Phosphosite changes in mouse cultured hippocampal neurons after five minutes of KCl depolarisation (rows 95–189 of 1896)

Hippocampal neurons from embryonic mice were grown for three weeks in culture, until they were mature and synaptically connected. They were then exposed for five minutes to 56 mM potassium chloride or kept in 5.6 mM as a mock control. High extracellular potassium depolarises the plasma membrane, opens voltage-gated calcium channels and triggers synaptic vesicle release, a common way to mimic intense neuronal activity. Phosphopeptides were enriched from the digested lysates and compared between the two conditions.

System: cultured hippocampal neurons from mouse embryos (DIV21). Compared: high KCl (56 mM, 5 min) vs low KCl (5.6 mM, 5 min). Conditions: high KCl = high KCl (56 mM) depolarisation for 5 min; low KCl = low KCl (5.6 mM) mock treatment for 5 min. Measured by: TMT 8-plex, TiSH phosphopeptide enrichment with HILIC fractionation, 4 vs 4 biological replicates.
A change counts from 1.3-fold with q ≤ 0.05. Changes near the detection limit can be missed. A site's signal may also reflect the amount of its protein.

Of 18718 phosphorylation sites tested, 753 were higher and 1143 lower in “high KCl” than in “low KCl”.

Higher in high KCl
Habp4 S220 (Intracellular hyaluronan-binding protein 4) [Q9JKS5]: 2.7×, 4/4 agree; Ak5 S504 (Adenylate kinase isoenzyme 5) [Q920P5]: 2.7×, 4/4 agree; Spire1 T101 (Protein spire homolog 1) [Q52KF3]: 2.7×, 4/4 agree; Cacna1b S875 (Voltage-dependent N-type calcium channel subunit alpha-1B) [O55017]: 2.7×, 4/4 agree; Fus S333 (RNA-binding protein FUS) [P56959]: 2.7×, 4/4 agree; Reps1 S674 (RalBP1-associated Eps domain-containing protein 1) [O54916]: 2.7×, 4/4 agree; Map2 S136 (Microtubule-associated protein 2) [P20357]: 2.7×, 4/4 agree; Wdr47 S332 (WD repeat-containing protein 47) [Q8CGF6]: 2.7×, 4/4 agree; Thrap3 S211 (Thyroid hormone receptor-associated protein 3) [Q569Z6]: 2.7×, 4/4 agree; Kif21b S908 (Kinesin-like protein) [Q9QXL1]: 2.7×, 4/4 agree; Tenm4 S29 (Teneurin-4) [Q3UHK6]: 2.6×, 4/4 agree; Cpsf7 S191 (Cleavage and polyadenylation specificity factor subunit 7) [Q8BTV2]: 2.6×, 4/4 agree; Smarca4 S1349 (Transcription activator BRG1) [Q3TKT4]: 2.6×, 4/4 agree; St13 S51 (Hsc70-interacting protein) [Q99L47]: 2.6×, 4/4 agree; Dclk1 S340 (Serine/threonine-protein kinase DCLK1) [Q9JLM8]: 2.6×, 4/4 agree; Dmxl1 S2372 (DmX-like protein 1) [Q6PNC0]: 2.6×, 4/4 agree; Ank2 S3893 (Ankyrin-2) [Q8C8R3]: 2.6×, 4/4 agree; Prex1 T432 (Phosphatidylinositol 3,4,5-trisphosphate-dependent Rac exchanger 1 protein) [Q69ZK0]: 2.6×, 4/4 agree; Ank2 S1689 (Ankyrin-2) [Q8C8R3]: 2.6×, 4/4 agree.
Clasp2 S1273 (CLIP-associating protein 2) [Q8BRT1]: 2.6×, 4/4 agree; Gprasp1 S295 (G-protein coupled receptor-associated sorting protein 1) [Q5U4C1]: 2.6×, 4/4 agree; Kif21b S906 (Kinesin-like protein) [Q9QXL1]: 2.6×, 4/4 agree; Tmsb4x T40 (Thymosin beta-4) [P20065]: 2.6×, 4/4 agree; Ppp3ca S469 (Protein phosphatase 3 catalytic subunit alpha) [P63328]: 2.6×, 4/4 agree; Ppp1r21 S101 (Protein phosphatase 1 regulatory subunit 21) [Q3TDD9]: 2.6×, 4/4 agree; Abl1 S634 (Tyrosine-protein kinase ABL1) [P00520]: 2.6×, 4/4 agree; Mlf2 S216 (Myeloid leukemia factor 2) [Q99KX1]: 2.6×, 4/4 agree; Cfdp1 T236 (Craniofacial development protein 1) [O88271]: 2.6×, 4/4 agree; Gdap1l1 S207 (Ganglioside-induced differentiation-associated protein 1-like 1) [Q8VE33]: 2.6×, 4/4 agree; Amer2 S71 (APC membrane recruitment protein 2) [Q8CCJ4]: 2.6×, 4/4 agree; Srsf5 S120 (Serine/arginine-rich splicing factor 5) [O35326]: 2.6×, 4/4 agree; Ank2 T2410 (Ankyrin-2) [Q8C8R3]: 2.5×, 4/4 agree; Raph1 S41 (Ras association (RalGDS/AF-6) and pleckstrin homology domains 1) [F2Z3U3]: 2.5×, 4/4 agree; Pdcd4 S68 (Programmed cell death protein 4) [Q61823]: 2.5×, 4/4 agree; Camk2a T253 (Calcium/calmodulin-dependent protein kinase type II subunit alpha) [P11798]: 2.5×, 4/4 agree; Cep170 S973 (Centrosomal protein of 170 kDa) [Q6A065]: 2.5×, 4/4 agree; Kif5c S918 (Kinesin heavy chain isoform 5C) [P28738]: 2.5×, 4/4 agree; Mapt T653 (Microtubule-associated protein) [P10637]: 2.5×, 4/4 agree.
Atp1a1 S16 (Sodium/potassium-transporting ATPase subunit alpha-1) [Q8VDN2]: 2.5×, 4/4 agree; Prrc2a S1087 (Protein PRRC2A) [Q7TSC1]: 2.5×, 4/4 agree; Ank2 S3192 (Ankyrin-2) [Q8C8R3]: 2.5×, 4/4 agree; Bcr S170 (Breakpoint cluster region protein) [Q6PAJ1]: 2.5×, 4/4 agree; Zc2hc1a T48 (Zinc finger C2HC domain-containing protein 1A) [Q8BJH1]: 2.5×, 4/4 agree; Camk2g T37 (Calcium/calmodulin-dependent protein kinase type II subunit gamma) [Q923T9]: 2.5×, 4/4 agree; Ppp1r9a S916 (Neurabin-1) [H3BJD6]: 2.4×, 4/4 agree; Prpf3 S164 (U4/U6 small nuclear ribonucleoprotein Prp3) [Q922U1]: 2.4×, 4/4 agree; Add2 S608 (Beta-adducin) [Q9QYB8]: 2.4×, 4/4 agree.

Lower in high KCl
Ildr2 S424 (Immunoglobulin-like domain-containing receptor 2) [B5TVM2]: 3.3×, 4/4 agree; Shank1 S1386 (SH3 and multiple ankyrin repeat domains protein 1) [D3YZU1]: 3.3×, 4/4 agree; Elfn1 S649 (Protein ELFN1) [Q8C8T7]: 3.3×, 4/4 agree; Cacng8 S411 (Voltage-dependent calcium channel gamma-8 subunit) [Q8VHW2]: 3.2×, 4/4 agree; Map2 T360 (Microtubule-associated protein 2) [P20357]: 3.2×, 4/4 agree; Map2 S823 (Microtubule-associated protein 2) [P20357]: 3.2×, 4/4 agree; Map4 S796 (Microtubule-associated protein 4) [P27546]: 3.2×, 4/4 agree; Map2 S888 (Microtubule-associated protein 2) [P20357]: 3.2×, 4/4 agree; Lzts1 S233 (Leucine zipper putative tumor suppressor 1) [P60853]: 3.2×, 4/4 agree; Hectd1 S1492 (E3 ubiquitin-protein ligase HECTD1) [Q69ZR2]: 3.1×, 4/4 agree; Osbpl6 T16 (Oxysterol-binding protein) [Q8BXR9]: 3.1×, 4/4 agree; Shank3 S1577 (SH3 and multiple ankyrin repeat domains protein 3) [Q4ACU6]: 3.1×, 4/4 agree; Ildr2 T532 (Immunoglobulin-like domain-containing receptor 2) [B5TVM2]: 3.1×, 4/4 agree; Cdkl5 S543 (Cyclin-dependent kinase-like 5) [Q3UTQ8]: 3.1×, 4/4 agree; Lrrc7 S869 (Leucine-rich repeat-containing protein 7) [Q80TE7]: 3.1×, 4/4 agree; Dnajc6 T691 (Auxilin) [Q80TZ3]: 3.1×, 4/4 agree; Synpo S512 (Synaptopodin) [Q8CC35]: 3.1×, 4/4 agree; Begain S441 (Brain-enriched guanylate kinase-associated protein) [Q68EF6]: 3×, 4/4 agree.
Map2 S726 (Microtubule-associated protein 2) [P20357]: 3×, 4/4 agree; Map2 T683 (Microtubule-associated protein 2) [P20357]: 3×, 4/4 agree; Map2 S825 (Microtubule-associated protein 2) [P20357]: 3×, 4/4 agree; Mtus2 S1344 (Microtubule-associated tumor suppressor candidate 2 homolog) [Q3UHD3]: 3×, 4/4 agree; Cadps S89 (Calcium-dependent secretion activator 1) [K4DI76]: 3×, 4/4 agree; Dab2ip S722 (Disabled homolog 2-interacting protein) [Q3UHC7]: 3×, 4/4 agree; Cdkl5 T375 (Cyclin-dependent kinase-like 5) [Q3UTQ8]: 3×, 4/4 agree; Plcl2 S18 (Inactive phospholipase C-like protein 2) [Q8K394]: 3×, 4/4 agree; Agfg2 T164 (Arf-GAP domain and FG repeat-containing protein 2) [Q80WC7]: 3×, 4/4 agree; Crtc1 S113 (CREB-regulated transcription coactivator 1) [Q68ED7]: 2.9×, 4/4 agree; Shank2 S67 (SH3 and multiple ankyrin repeat domains protein 2) [Q80Z38]: 2.9×, 4/4 agree; Dgkb S95 (Diacylglycerol kinase beta) [Q6NS52]: 2.9×, 4/4 agree; Osbpl6 S9 (Oxysterol-binding protein) [Q8BXR9]: 2.9×, 4/4 agree; Arhgap44 S598 (Rho GTPase-activating protein 44) [Q5SSM3]: 2.9×, 4/4 agree; Itsn2 S843 (Intersectin-2) [Q9Z0R6]: 2.9×, 4/4 agree; Map2 T751 (Microtubule-associated protein 2) [P20357]: 2.9×, 4/4 agree; Mlip T551 (Muscular LMNA-interacting protein) [Q5FW52]: 2.9×, 4/4 agree; Lmo7 S1602 (LIM domain only 7) [E9PYF4]: 2.9×, 4/4 agree.
Elfn2 T493 (Protein phosphatase 1 regulatory subunit 29) [Q68FM6]: 2.9×, 4/4 agree; Slc12a5 S27 (Solute carrier family 12 member 5) [Q91V14]: 2.9×, 4/4 agree; Bsn S263 (Protein bassoon) [O88737]: 2.9×, 4/4 agree; Atxn2 T710 (Ataxin-2) [O70305]: 2.9×, 4/4 agree; Agap2 S167 (Arf-GAP with GTPase, ANK repeat and PH domain-containing protein 2) [Q3UHD9]: 2.8×, 4/4 agree; Mark1 S488 (Serine/threonine-protein kinase MARK1) [Q8VHJ5]: 2.8×, 4/4 agree; Dnajc6 S679 (Auxilin) [Q80TZ3]: 2.8×, 4/4 agree; Ildr2 T565 (Immunoglobulin-like domain-containing receptor 2) [B5TVM2]: 2.8×, 4/4 agree; Ankrd17 S1705 (Ankyrin repeat domain-containing protein 17) [Q99NH0]: 2.8×, 4/4 agree; Dlgap4 S135 (Disks large-associated protein 4) [B1AZP2]: 2.8×, 4/4 agree; Dnm1 T776 (Dynamin-1) [P39053]: 2.8×, 4/4 agree; Pdzd2 S2469 (PDZ domain-containing protein 2) [E9Q1M1]: 2.8×, 4/4 agree.